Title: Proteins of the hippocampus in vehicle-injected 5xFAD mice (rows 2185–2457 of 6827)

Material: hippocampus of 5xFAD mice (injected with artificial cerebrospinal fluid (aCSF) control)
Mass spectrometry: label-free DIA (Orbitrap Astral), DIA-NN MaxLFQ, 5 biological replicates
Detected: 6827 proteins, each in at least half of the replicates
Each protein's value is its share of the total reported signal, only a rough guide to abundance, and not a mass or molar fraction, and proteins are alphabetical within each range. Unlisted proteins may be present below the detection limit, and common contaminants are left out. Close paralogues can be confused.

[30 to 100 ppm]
{"Gene": "Abca1", "Accession": "P41233", "Protein name": "Phospholipid-transporting ATPase ABCA1"}
{"Gene": "Abcb8", "Accession": "Q9CXJ4", "Protein name": "Mitochondrial potassium channel ATP-binding subunit"}
{"Gene": "Abcd3", "Accession": "P55096", "Protein name": "ATP-binding cassette sub-family D member 3"}
{"Gene": "Abhd17a", "Accession": "Q99JW1", "Protein name": "Alpha/beta hydrolase domain-containing protein 17A"}
{"Gene": "Abi2", "Accession": "P62484", "Protein name": "Abl interactor 2"}
{"Gene": "Acadsb", "Accession": "Q9DBL1", "Protein name": "Short/branched chain specific acyl-CoA dehydrogenase, mitochondrial"}
{"Gene": "Acap2", "Accession": "Q6ZQK5", "Protein name": "Arf-GAP with coiled-coil, ANK repeat and PH domain-containing protein 2"}
{"Gene": "Actn4", "Accession": "P57780", "Protein name": "Alpha-actinin-4"}
{"Gene": "Actr1b", "Accession": "Q8R5C5", "Protein name": "Beta-centractin"}
{"Gene": "Actr3b", "Accession": "Q641P0", "Protein name": "Actin-related protein 3B"}
{"Gene": "Adgrg1", "Accession": "Q8K209", "Protein name": "Adhesion G-protein coupled receptor G1"}
{"Gene": "Adhfe1", "Accession": "Q8R0N6", "Protein name": "Hydroxyacid-oxoacid transhydrogenase, mitochondrial"}
{"Gene": "Adi1", "Accession": "Q99JT9", "Protein name": "Acireductone dioxygenase"}
{"Gene": "Adsl", "Accession": "P54822", "Protein name": "Adenylosuccinate lyase"}
{"Gene": "Agfg2", "Accession": "Q80WC7", "Protein name": "Arf-GAP domain and FG repeat-containing protein 2"}
{"Gene": "Alg10b", "Accession": "Q3UGP8", "Protein name": "Dol-P-Glc:Glc(2)Man(9)GlcNAc(2)-PP-Dol alpha-1,2-glucosyltransferase"}
{"Gene": "Alkbh6", "Accession": "Q8K2U2", "Protein name": "Probable RNA/DNA demethylase ALKBH6"}
{"Gene": "Alyref", "Accession": "O08583", "Protein name": "THO complex subunit 4"}
{"Gene": "Anln", "Accession": "Q8K298", "Protein name": "Anillin"}
{"Gene": "Ap3s2", "Accession": "Q8BSZ2", "Protein name": "AP-3 complex subunit sigma-2"}
{"Gene": "Appl2", "Accession": "Q8K3G9", "Protein name": "DCC-interacting protein 13-beta"}
{"Gene": "Arfgef1", "Accession": "G3X9K3", "Protein name": "Brefeldin A-inhibited guanine nucleotide-exchange protein 1"}
{"Gene": "Arfgef3", "Accession": "Q3UGY8", "Protein name": "Brefeldin A-inhibited guanine nucleotide-exchange protein 3"}
{"Gene": "Arhgap26", "Accession": "Q6ZQ82", "Protein name": "Rho GTPase-activating protein 26"}
{"Gene": "Arhgap44", "Accession": "Q5SSM3", "Protein name": "Rho GTPase-activating protein 44"}
{"Gene": "Arl6", "Accession": "O88848", "Protein name": "ADP-ribosylation factor-like protein 6"}
{"Gene": "Arl6ip1", "Accession": "Q9JKW0", "Protein name": "ADP-ribosylation factor-like protein 6-interacting protein 1"}
{"Gene": "Arpc1a", "Accession": "Q9R0Q6", "Protein name": "Actin-related protein 2/3 complex subunit 1A"}
{"Gene": "Arpp19", "Accession": "P56212", "Protein name": "cAMP-regulated phosphoprotein 19"}
{"Gene": "Atg9a", "Accession": "Q68FE2", "Protein name": "Autophagy-related protein 9A"}
{"Gene": "Atp6ap1", "Accession": "Q9R1Q9", "Protein name": "V-type proton ATPase subunit S1"}
{"Gene": "Atxn2", "Accession": "O70305", "Protein name": "Ataxin-2"}
{"Gene": "Avl9", "Accession": "Q80U56", "Protein name": "Late secretory pathway protein AVL9 homolog"}
{"Gene": "Bcam", "Accession": "Q9R069", "Protein name": "Basal cell adhesion molecule"}
{"Gene": "Bcat2", "Accession": "O35855", "Protein name": "Branched-chain-amino-acid aminotransferase, mitochondrial"}
{"Gene": "Bcl2l13", "Accession": "P59017", "Protein name": "Bcl-2-like protein 13"}
{"Gene": "Bnip1", "Accession": "Q6QD59", "Protein name": "Vesicle transport protein SEC20"}
{"Gene": "Borcs5", "Accession": "Q9D920", "Protein name": "BLOC-1-related complex subunit 5"}
{"Gene": "Bpgm", "Accession": "P15327", "Protein name": "Bisphosphoglycerate mutase"}
{"Gene": "Bptf", "Accession": "A2A654", "Protein name": "Bromodomain PHD finger transcription factor"}
{"Gene": "Braf", "Accession": "P28028", "Protein name": "Serine/threonine-protein kinase B-raf"}
{"Gene": "Bub3", "Accession": "Q9WVA3", "Protein name": "Mitotic checkpoint protein BUB3"}
{"Gene": "Camk2a", "Accession": "P11798", "Protein name": "Calcium/calmodulin-dependent protein kinase type II subunit alpha"}
{"Gene": "Camk2b", "Accession": "P28652", "Protein name": "Calcium/calmodulin-dependent protein kinase type II subunit beta"}
{"Gene": "Camk2n2", "Accession": "Q78WH7", "Protein name": "Calcium/calmodulin-dependent protein kinase II inhibitor 2"}
{"Gene": "Camkk1", "Accession": "Q8VBY2", "Protein name": "Calcium/calmodulin-dependent protein kinase kinase 1"}
{"Gene": "Carm1", "Accession": "Q9WVG6", "Protein name": "Histone-arginine methyltransferase CARM1"}
{"Gene": "Cast", "Accession": "P51125", "Protein name": "Calpastatin"}
{"Gene": "Cd63", "Accession": "P41731", "Protein name": "CD63 antigen"}
{"Gene": "Cdc42ep4", "Accession": "Q9JM96", "Protein name": "Cdc42 effector protein 4"}
{"Gene": "Cdh2", "Accession": "P15116", "Protein name": "Cadherin-2"}
{"Gene": "Chchd4", "Accession": "Q8VEA4", "Protein name": "Mitochondrial intermembrane space import and assembly protein 40"}
{"Gene": "Chm", "Accession": "Q9QXG2", "Protein name": "Rab proteins geranylgeranyltransferase component A 1"}
{"Gene": "Chmp6", "Accession": "P0C0A3", "Protein name": "Charged multivesicular body protein 6"}
{"Gene": "Ciapin1", "Accession": "Q8WTY4", "Protein name": "Anamorsin"}
{"Gene": "Cnpy4", "Accession": "Q8BQ47", "Protein name": "Protein canopy homolog 4"}
{"Gene": "Cntnap2", "Accession": "Q9CPW0", "Protein name": "Contactin-associated protein-like 2"}
{"Gene": "Commd2", "Accession": "Q8BXC6", "Protein name": "COMM domain-containing protein 2"}
{"Gene": "Commd7", "Accession": "Q8BG94", "Protein name": "COMM domain-containing protein 7"}
{"Gene": "Cope", "Accession": "O89079", "Protein name": "Coatomer subunit epsilon"}
{"Gene": "Copg1", "Accession": "Q9QZE5", "Protein name": "Coatomer subunit gamma-1"}
{"Gene": "Coq10a", "Accession": "A0A1W2P7G5", "Protein name": "Coenzyme Q10A"}
{"Gene": "Cplx3", "Accession": "Q8R1B5", "Protein name": "Complexin-3"}
{"Gene": "Cpt1a", "Accession": "P97742", "Protein name": "Carnitine O-palmitoyltransferase 1, liver isoform"}
{"Gene": "Creb1", "Accession": "Q01147", "Protein name": "Cyclic AMP-responsive element-binding protein 1"}
{"Gene": "Csf1r", "Accession": "P09581", "Protein name": "Macrophage colony-stimulating factor 1 receptor"}
{"Gene": "Csk", "Accession": "P41241", "Protein name": "Tyrosine-protein kinase CSK"}
{"Gene": "Csl", "Accession": "Q80X68", "Protein name": "Citrate synthase"}
{"Gene": "Cst7", "Accession": "O89098", "Protein name": "Cystatin-F"}
{"Gene": "Ctsl", "Accession": "P06797", "Protein name": "Procathepsin L"}
{"Gene": "Cttn", "Accession": "Q60598", "Protein name": "Src substrate cortactin"}
{"Gene": "Cxadr", "Accession": "P97792", "Protein name": "Coxsackievirus and adenovirus receptor homolog"}
{"Gene": "Dab1", "Accession": "P97318", "Protein name": "Disabled homolog 1"}
{"Gene": "Dcc", "Accession": "P70211", "Protein name": "Netrin receptor DCC"}
{"Gene": "Ddhd2", "Accession": "Q80Y98", "Protein name": "Triacylglycerol hydrolase DDHD2"}
{"Gene": "Derl1", "Accession": "Q99J56", "Protein name": "Derlin-1"}
{"Gene": "Dhrs7b", "Accession": "Q99J47", "Protein name": "Dehydrogenase/reductase SDR family member 7B"}
{"Gene": "Dlgap4", "Accession": "B1AZP2", "Protein name": "Disks large-associated protein 4"}
{"Gene": "Dock1", "Accession": "Q8BUR4", "Protein name": "Dedicator of cytokinesis protein 1"}
{"Gene": "Dock9", "Accession": "Q8BIK4", "Protein name": "Dedicator of cytokinesis protein 9"}
{"Gene": "Dph7", "Accession": "Q9CYU6", "Protein name": "Diphthine methyltransferase"}
{"Gene": "Dtx3", "Accession": "Q80V91", "Protein name": "Probable E3 ubiquitin-protein ligase DTX3"}
{"Gene": "Eif2s2", "Accession": "Q99L45", "Protein name": "Eukaryotic translation initiation factor 2 subunit 2"}
{"Gene": "Eif3l", "Accession": "Q8QZY1", "Protein name": "Eukaryotic translation initiation factor 3 subunit L"}
{"Gene": "Eif4b", "Accession": "Q8BGD9", "Protein name": "Eukaryotic translation initiation factor 4B"}
{"Gene": "Eml1", "Accession": "Q05BC3", "Protein name": "Echinoderm microtubule-associated protein-like 1"}
{"Gene": "Enpp5", "Accession": "Q9EQG7", "Protein name": "Ectonucleotide pyrophosphatase/phosphodiesterase family member 5"}
{"Gene": "Epn1", "Accession": "Q80VP1", "Protein name": "Epsin-1"}
{"Gene": "Evl", "Accession": "P70429", "Protein name": "Ena/VASP-like protein"}
{"Gene": "Exoc1", "Accession": "Q8R3S6", "Protein name": "Exocyst complex component 1"}
{"Gene": "Fads1", "Accession": "Q920L1", "Protein name": "Acyl-CoA (8-3)-desaturase"}
{"Gene": "Fam169a", "Accession": "Q5XG69", "Protein name": "Soluble lamin-associated protein of 75 kDa"}
{"Gene": "Fam234b", "Accession": "Q8BYI8", "Protein name": "Protein FAM234B"}
{"Gene": "Fam98b", "Accession": "Q80VD1", "Protein name": "Protein FAM98B"}
{"Gene": "Fbxl15", "Accession": "Q91W61", "Protein name": "F-box/LRR-repeat protein 15"}
{"Gene": "Fbxo22", "Accession": "Q78JE5", "Protein name": "F-box only protein 22"}
{"Gene": "Fcgr1", "Accession": "P26151", "Protein name": "High affinity immunoglobulin gamma Fc receptor I"}
{"Gene": "Flna", "Accession": "Q8BTM8", "Protein name": "Filamin-A"}
{"Gene": "Flot2", "Accession": "Q60634", "Protein name": "Flotillin-2"}
{"Gene": "Fn3k", "Accession": "Q9ER35", "Protein name": "Fructosamine-3-kinase"}
{"Gene": "Frrs1l", "Accession": "B1AXV0", "Protein name": "DOMON domain-containing protein FRRS1L"}
{"Gene": "Gatm", "Accession": "Q9D964", "Protein name": "Glycine amidinotransferase, mitochondrial"}
{"Gene": "Gfap", "Accession": "P03995", "Protein name": "Glial fibrillary acidic protein"}
{"Gene": "Gfer", "Accession": "P56213", "Protein name": "FAD-linked sulfhydryl oxidase ALR"}
{"Gene": "Gng7", "Accession": "Q61016", "Protein name": "Guanine nucleotide-binding protein G(I)/G(S)/G(O) subunit gamma-7"}
{"Gene": "Gpld1", "Accession": "O70362", "Protein name": "Phosphatidylinositol-glycan-specific phospholipase D"}
{"Gene": "Gsdmd", "Accession": "Q9D8T2", "Protein name": "Gasdermin-D"}
{"Gene": "Gusb", "Accession": "P12265", "Protein name": "Beta-glucuronidase"}
{"Gene": "H1-5", "Accession": "P43276", "Protein name": "Histone H1.5"}
{"Gene": "Hars1", "Accession": "Q61035", "Protein name": "Histidine--tRNA ligase, cytoplasmic"}
{"Gene": "Hikeshi", "Accession": "Q9DD02", "Protein name": "Protein Hikeshi"}
{"Gene": "Hint2", "Accession": "Q9D0S9", "Protein name": "Adenosine 5'-monophosphoramidase HINT2"}
{"Gene": "Hp", "Accession": "Q61646", "Protein name": "Haptoglobin"}
{"Gene": "Hsdl1", "Accession": "Q8BTX9", "Protein name": "Inactive hydroxysteroid dehydrogenase-like protein 1"}
{"Gene": "Hspbp1", "Accession": "Q99P31", "Protein name": "Hsp70-binding protein 1"}
{"Gene": "Ifi47", "Accession": "Q61635", "Protein name": "GTP-binding protein"}
{"Gene": "Igkv8-28", "Accession": "A0A075B5N3", "Protein name": "Immunoglobulin kappa variable 8-28"}
{"Gene": "Iigp1", "Accession": "Q9QZ85", "Protein name": "Interferon-inducible GTPase 1"}
{"Gene": "Ilkap", "Accession": "Q8R0F6", "Protein name": "Integrin-linked kinase-associated serine/threonine phosphatase 2C"}
{"Gene": "Itgb8", "Accession": "Q0VBD0", "Protein name": "Integrin beta-8"}
{"Gene": "Itih1", "Accession": "Q61702", "Protein name": "Inter-alpha-trypsin inhibitor heavy chain H1"}
{"Gene": "Itih2", "Accession": "Q61703", "Protein name": "Inter-alpha-trypsin inhibitor heavy chain H2"}
{"Gene": "Jpt2", "Accession": "Q6PGH2", "Protein name": "Jupiter microtubule associated homolog 2"}
{"Gene": "Kcnip4", "Accession": "Q6PHZ8", "Protein name": "Kv channel-interacting protein 4"}
{"Gene": "Kcnj3", "Accession": "P63250", "Protein name": "G protein-activated inward rectifier potassium channel 1"}
{"Gene": "Kiaa0319l", "Accession": "Q8K135", "Protein name": "Dyslexia-associated protein KIAA0319-like protein"}
{"Gene": "Kiaa1549", "Accession": "Q68FD9", "Protein name": "UPF0606 protein KIAA1549"}
{"Gene": "Kit", "Accession": "P05532", "Protein name": "Mast/stem cell growth factor receptor Kit"}
{"Gene": "Lgals3", "Accession": "P16110", "Protein name": "Galectin-3"}
{"Gene": "Lpar1", "Accession": "P61793", "Protein name": "Lysophosphatidic acid receptor 1"}
{"Gene": "Lpcat3", "Accession": "Q91V01", "Protein name": "Lysophospholipid acyltransferase 5"}
{"Gene": "Lrpap1", "Accession": "P55302", "Protein name": "Alpha-2-macroglobulin receptor-associated protein"}
{"Gene": "Lrrc4", "Accession": "Q99PH1", "Protein name": "Leucine-rich repeat-containing protein 4"}
{"Gene": "Lrrc57", "Accession": "Q9D1G5", "Protein name": "Leucine-rich repeat-containing protein 57"}
{"Gene": "Lsm12", "Accession": "Q9D0R8", "Protein name": "Protein LSM12"}
{"Gene": "Lsm8", "Accession": "Q6ZWM4", "Protein name": "U6 snRNA-associated Sm-like protein LSm8"}
{"Gene": "Lum", "Accession": "P51885", "Protein name": "Lumican"}
{"Gene": "Maip1", "Accession": "Q8BHE8", "Protein name": "m-AAA protease-interacting protein 1, mitochondrial"}
{"Gene": "Man1a2", "Accession": "P39098", "Protein name": "Mannosyl-oligosaccharide 1,2-alpha-mannosidase IB"}
{"Gene": "Man2b2", "Accession": "O54782", "Protein name": "Epididymis-specific alpha-mannosidase"}
{"Gene": "Manf", "Accession": "Q9CXI5", "Protein name": "Mesencephalic astrocyte-derived neurotrophic factor"}
{"Gene": "Map3k4", "Accession": "O08648", "Protein name": "Mitogen-activated protein kinase kinase kinase 4"}
{"Gene": "Marcksl1", "Accession": "P28667", "Protein name": "MARCKS-related protein"}
{"Gene": "Mars1", "Accession": "Q68FL6", "Protein name": "Methionine--tRNA ligase, cytoplasmic"}
{"Gene": "Methig1", "Accession": "H3BJI7", "Protein name": "Thiol methyltransferase 1A1"}
{"Gene": "Mlycd", "Accession": "Q99J39", "Protein name": "Malonyl-CoA decarboxylase, mitochondrial"}
{"Gene": "Mms19", "Accession": "Q9D071", "Protein name": "MMS19 nucleotide excision repair protein homolog"}
{"Gene": "Mon2", "Accession": "Q80TL7", "Protein name": "Protein MON2 homolog"}
{"Gene": "Mpp3", "Accession": "O88910", "Protein name": "MAGUK p55 subfamily member 3"}
{"Gene": "Mrrf", "Accession": "Q9D6S7", "Protein name": "Ribosome-recycling factor, mitochondrial"}
{"Gene": "Msra", "Accession": "Q9D6Y7", "Protein name": "Mitochondrial peptide methionine sulfoxide reductase"}
{"Gene": "Mtco1", "Accession": "P00397", "Protein name": "Cytochrome c oxidase subunit 1"}
{"Gene": "Mvk", "Accession": "Q9R008", "Protein name": "Mevalonate kinase"}
{"Gene": "Mycbp", "Accession": "Q9EQS3", "Protein name": "c-Myc-binding protein"}
{"Gene": "Myl9", "Accession": "Q9CQ19", "Protein name": "Myosin regulatory light polypeptide 9"}
{"Gene": "Mylk", "Accession": "Q6PDN3", "Protein name": "Myosin light chain kinase, smooth muscle"}
{"Gene": "Nap1l1", "Accession": "P28656", "Protein name": "Nucleosome assembly protein 1-like 1"}
{"Gene": "Naprt", "Accession": "Q8CC86", "Protein name": "Nicotinate phosphoribosyltransferase"}
{"Gene": "Nat14", "Accession": "Q8BVG8", "Protein name": "Probable N-acetyltransferase 14"}
{"Gene": "Nectin1", "Accession": "Q9JKF6", "Protein name": "Nectin-1"}
{"Gene": "Nefl", "Accession": "P08551", "Protein name": "Neurofilament light polypeptide"}
{"Gene": "Nefm", "Accession": "P08553", "Protein name": "Neurofilament medium polypeptide"}
{"Gene": "Negr1", "Accession": "Q80Z24", "Protein name": "Neuronal growth regulator 1"}
{"Gene": "Neo1", "Accession": "P97798", "Protein name": "Neogenin"}
{"Gene": "Nmt2", "Accession": "O70311", "Protein name": "Glycylpeptide N-tetradecanoyltransferase 2"}
{"Gene": "Nt5m", "Accession": "Q8VCE6", "Protein name": "5'(3')-deoxyribonucleotidase, mitochondrial"}
{"Gene": "Nudt16", "Accession": "Q6P3D0", "Protein name": "U8 snoRNA-decapping enzyme"}
{"Gene": "Nup54", "Accession": "Q8BTS4", "Protein name": "Nuclear pore complex protein Nup54"}
{"Gene": "Ogdhl", "Accession": "B2RXT3", "Protein name": "oxoglutarate dehydrogenase (succinyl-transferring)"}
{"Gene": "Ogfrl1", "Accession": "Q8VE52", "Protein name": "Opioid growth factor receptor-like protein 1"}
{"Gene": "P33monox", "Accession": "Q9DBN4", "Protein name": "Putative monooxygenase p33MONOX"}
{"Gene": "P4ha1", "Accession": "Q60715", "Protein name": "Prolyl 4-hydroxylase subunit alpha-1"}
{"Gene": "Pappa", "Accession": "Q8R4K8", "Protein name": "Pappalysin-1"}
{"Gene": "Pcbd2", "Accession": "Q9CZL5", "Protein name": "Pterin-4-alpha-carbinolamine dehydratase 2"}
{"Gene": "Pcdh17", "Accession": "E9PXF0", "Protein name": "Protocadherin 17"}
{"Gene": "Pcdh7", "Accession": "A0A0A6YY83", "Protein name": "Protocadherin 7"}
{"Gene": "Pcdh9", "Accession": "A0A0A6YWY8", "Protein name": "Protocadherin 9"}
{"Gene": "Pclo", "Accession": "Q9QYX7", "Protein name": "Protein piccolo"}
{"Gene": "Pde2a", "Accession": "Q922S4", "Protein name": "cGMP-dependent 3',5'-cyclic phosphodiesterase"}
{"Gene": "Pdia6", "Accession": "Q922R8", "Protein name": "Protein disulfide-isomerase A6"}
{"Gene": "Pdlim5", "Accession": "Q8CI51", "Protein name": "PDZ and LIM domain protein 5"}
{"Gene": "Pex11b", "Accession": "Q9Z210", "Protein name": "Peroxisomal membrane protein 11B"}
{"Gene": "Pi4ka", "Accession": "E9Q3L2", "Protein name": "Phosphatidylinositol 4-kinase alpha"}
{"Gene": "Pithd1", "Accession": "Q8BWR2", "Protein name": "PITH domain-containing protein 1"}
{"Gene": "Plxdc2", "Accession": "Q9DC11", "Protein name": "Plexin domain-containing protein 2"}
{"Gene": "Poldip3", "Accession": "Q8BG81", "Protein name": "Polymerase delta-interacting protein 3"}
{"Gene": "Ppm1e", "Accession": "Q80TL0", "Protein name": "Protein phosphatase 1E"}
{"Gene": "Ppm1g", "Accession": "Q61074", "Protein name": "Protein phosphatase 1G"}
{"Gene": "Ppp1r1a", "Accession": "Q9ERT9", "Protein name": "Protein phosphatase 1 regulatory subunit 1A"}
{"Gene": "Ppp2r5b", "Accession": "Q6PD28", "Protein name": "Serine/threonine-protein phosphatase 2A 56 kDa regulatory subunit beta isoform"}
{"Gene": "Prrc2a", "Accession": "Q7TSC1", "Protein name": "Protein PRRC2A"}
{"Gene": "Psmb8", "Accession": "P28063", "Protein name": "Proteasome subunit beta type-8"}
{"Gene": "Psme4", "Accession": "Q5SSW2", "Protein name": "Proteasome activator complex subunit 4"}
{"Gene": "Ptbp2", "Accession": "Q91Z31", "Protein name": "Polypyrimidine tract-binding protein 2"}
{"Gene": "Ptgr3", "Accession": "Q8BGC4", "Protein name": "Prostaglandin reductase-3"}
{"Gene": "Ptpmt1", "Accession": "Q66GT5", "Protein name": "Phosphatidylglycerophosphatase and protein-tyrosine phosphatase 1"}
{"Gene": "Ptpre", "Accession": "P49446", "Protein name": "Receptor-type tyrosine-protein phosphatase epsilon"}
{"Gene": "Ptrhd1", "Accession": "D3Z4S3", "Protein name": "Putative peptidyl-tRNA hydrolase PTRHD1"}
{"Gene": "Puf60", "Accession": "Q3UEB3", "Protein name": "Poly(U)-binding-splicing factor PUF60"}
{"Gene": "Pura", "Accession": "P42669", "Protein name": "Transcriptional activator protein Pur-alpha"}
{"Gene": "Q9CRC3", "Accession": "Q9CRC3", "Protein name": "UPF0235 protein C15orf40 homolog"}
{"Gene": "R3hdm2", "Accession": "Q80TM6", "Protein name": "R3H domain-containing protein 2"}
{"Gene": "Rab12", "Accession": "P35283", "Protein name": "Ras-related protein Rab-12"}
{"Gene": "Rab33a", "Accession": "P97950", "Protein name": "Ras-related protein Rab-33A"}
{"Gene": "Rab3gap2", "Accession": "Q8BMG7", "Protein name": "Rab3 GTPase-activating protein non-catalytic subunit"}
{"Gene": "Rab4a", "Accession": "P56371", "Protein name": "Ras-related protein Rab-4A"}
{"Gene": "Rabgap1", "Accession": "A2AWA9", "Protein name": "Rab GTPase-activating protein 1"}
{"Gene": "Rabl6", "Accession": "Q5U3K5", "Protein name": "Rab-like protein 6"}
{"Gene": "Rap2a", "Accession": "Q80ZJ1", "Protein name": "Ras-related protein Rap-2a"}
{"Gene": "Rbm42", "Accession": "Q91V81", "Protein name": "RNA-binding protein 42"}
{"Gene": "Rcc2", "Accession": "Q8BK67", "Protein name": "Protein RCC2"}
{"Gene": "Rftn2", "Accession": "Q8CHX7", "Protein name": "Raftlin-2"}
{"Gene": "Rilpl2", "Accession": "Q99LE1", "Protein name": "RILP-like protein 2"}
{"Gene": "Rimoc1", "Accession": "Q8BR90", "Protein name": "RAB7A-interacting MON1-CCZ1 complex subunit 1"}
{"Gene": "Rlbp1", "Accession": "Q9Z275", "Protein name": "Retinaldehyde-binding protein 1"}
{"Gene": "Rps16", "Accession": "P14131", "Protein name": "Small ribosomal subunit protein uS9"}
{"Gene": "Rps20", "Accession": "P60867", "Protein name": "Small ribosomal subunit protein uS10"}
{"Gene": "Ryr2", "Accession": "E9Q401", "Protein name": "Ryanodine receptor 2"}
{"Gene": "Scai", "Accession": "Q8C8N2", "Protein name": "Protein SCAI"}
{"Gene": "Sdhaf4", "Accession": "Q8BTE0", "Protein name": "Succinate dehydrogenase assembly factor 4, mitochondrial"}
{"Gene": "Selenot", "Accession": "P62342", "Protein name": "Thioredoxin reductase-like selenoprotein T"}
{"Gene": "Sephs1", "Accession": "Q8BH69", "Protein name": "Selenide, water dikinase 1"}
{"Gene": "Serpina1d", "Accession": "Q00897", "Protein name": "Alpha-1-antitrypsin 1-4"}
{"Gene": "Sf3a1", "Accession": "Q8K4Z5", "Protein name": "Splicing factor 3A subunit 1"}
{"Gene": "Sf3b2", "Accession": "Q3UJB0", "Protein name": "Splicing factor 3B subunit 2"}
{"Gene": "Sh3bp1", "Accession": "P55194", "Protein name": "SH3 domain-binding protein 1"}
{"Gene": "Shank2", "Accession": "Q80Z38", "Protein name": "SH3 and multiple ankyrin repeat domains protein 2"}
{"Gene": "Shoc2", "Accession": "O88520", "Protein name": "Leucine-rich repeat protein SHOC-2"}
{"Gene": "Slc22a4", "Accession": "Q9Z306", "Protein name": "Solute carrier family 22 member 4"}
{"Gene": "Slc25a10", "Accession": "Q9QZD8", "Protein name": "Mitochondrial dicarboxylate carrier"}
{"Gene": "Slc30a1", "Accession": "Q60738", "Protein name": "Proton-coupled zinc antiporter SLC30A1"}
{"Gene": "Slc35b4", "Accession": "Q8CIA5", "Protein name": "Nucleotide sugar transporter SLC35B4"}
{"Gene": "Slc7a2", "Accession": "P18581", "Protein name": "Cationic amino acid transporter 2"}
{"Gene": "Slc7a3", "Accession": "P70423", "Protein name": "Cationic amino acid transporter 3"}
{"Gene": "Snu13", "Accession": "Q9D0T1", "Protein name": "NHP2-like protein 1"}
{"Gene": "Snx1", "Accession": "Q9WV80", "Protein name": "Sorting nexin-1"}
{"Gene": "Sorcs2", "Accession": "Q9EPR5", "Protein name": "VPS10 domain-containing receptor SorCS2"}
{"Gene": "Srp72", "Accession": "F8VQC1", "Protein name": "Signal recognition particle subunit SRP72"}
{"Gene": "Stt3b", "Accession": "Q3TDQ1", "Protein name": "Dolichyl-diphosphooligosaccharide--protein glycosyltransferase subunit STT3B"}
{"Gene": "Supv3l1", "Accession": "Q80YD1", "Protein name": "ATP-dependent RNA helicase SUPV3L1, mitochondrial"}
{"Gene": "Swi5", "Accession": "Q8K3D3", "Protein name": "DNA repair protein SWI5 homolog"}
{"Gene": "Tamm41", "Accession": "Q3TUH1", "Protein name": "Phosphatidate cytidylyltransferase, mitochondrial"}
{"Gene": "Tango2", "Accession": "P54797", "Protein name": "Transport and Golgi organization 2 homolog"}
{"Gene": "Tbc1d13", "Accession": "Q8R3D1", "Protein name": "TBC1 domain family member 13"}
{"Gene": "Tcerg1", "Accession": "Q8CGF7", "Protein name": "Transcription elongation regulator 1"}
{"Gene": "Thtpa", "Accession": "Q8JZL3", "Protein name": "Thiamine-triphosphatase"}
{"Gene": "Timm8b", "Accession": "P62077", "Protein name": "Mitochondrial import inner membrane translocase subunit Tim8 B"}
{"Gene": "Tmem229a", "Accession": "B9EJI9", "Protein name": "Transmembrane protein 229A"}
{"Gene": "Tmem87a", "Accession": "Q8BXN9", "Protein name": "Transmembrane protein 87A"}
{"Gene": "Tnks1bp1", "Accession": "P58871", "Protein name": "182 kDa tankyrase-1-binding protein"}
{"Gene": "Tns3", "Accession": "Q5SSZ5", "Protein name": "Tensin-3"}
{"Gene": "Tom1", "Accession": "O88746", "Protein name": "Target of Myb1 membrane trafficking protein"}
{"Gene": "Tomm20", "Accession": "Q9DCC8", "Protein name": "Mitochondrial import receptor subunit TOM20 homolog"}
{"Gene": "Trappc12", "Accession": "Q8K2L8", "Protein name": "Trafficking protein particle complex subunit 12"}
{"Gene": "Trappc5", "Accession": "Q9CQA1", "Protein name": "Trafficking protein particle complex subunit 5"}
{"Gene": "Tsc22d3", "Accession": "Q9Z2S7", "Protein name": "TSC22 domain family protein 3"}
{"Gene": "Ttn", "Accession": "A2ASS6", "Protein name": "Titin"}
{"Gene": "Ttpal", "Accession": "Q9D3D0", "Protein name": "Alpha-tocopherol transfer protein-like"}
{"Gene": "Tubg2", "Accession": "Q8VCK3", "Protein name": "Tubulin gamma-2 chain"}
{"Gene": "Txnrd2", "Accession": "Q9JLT4", "Protein name": "Thioredoxin reductase 2, mitochondrial"}
{"Gene": "Ubac2", "Accession": "Q8R1K1", "Protein name": "Ubiquitin-associated domain-containing protein 2"}
{"Gene": "Ube2d1", "Accession": "P61080", "Protein name": "Ubiquitin-conjugating enzyme E2 D1"}
{"Gene": "Ube2q1", "Accession": "Q7TSS2", "Protein name": "Ubiquitin-conjugating enzyme E2 Q1"}
{"Gene": "Ufd1", "Accession": "P70362", "Protein name": "Ubiquitin recognition factor in ER-associated degradation protein 1"}
{"Gene": "Umps", "Accession": "P13439", "Protein name": "Uridine 5'-monophosphate synthase"}
{"Gene": "Vgf", "Accession": "Q0VGU4", "Protein name": "Neurosecretory protein VGF"}
{"Gene": "Vmp1", "Accession": "Q99KU0", "Protein name": "Vacuole membrane protein 1"}
{"Gene": "Vps51", "Accession": "Q3UVL4", "Protein name": "Vacuolar protein sorting-associated protein 51 homolog"}
{"Gene": "Vps52", "Accession": "Q8C754", "Protein name": "Vacuolar protein sorting-associated protein 52 homolog"}
{"Gene": "Wdr77", "Accession": "Q99J09", "Protein name": "Methylosome protein WDR77"}
{"Gene": "Wnk2", "Accession": "Q3UH66", "Protein name": "Serine/threonine-protein kinase WNK2"}
{"Gene": "Xdh", "Accession": "Q00519", "Protein name": "Xanthine dehydrogenase/oxidase"}
{"Gene": "Xpo5", "Accession": "Q924C1", "Protein name": "Exportin-5"}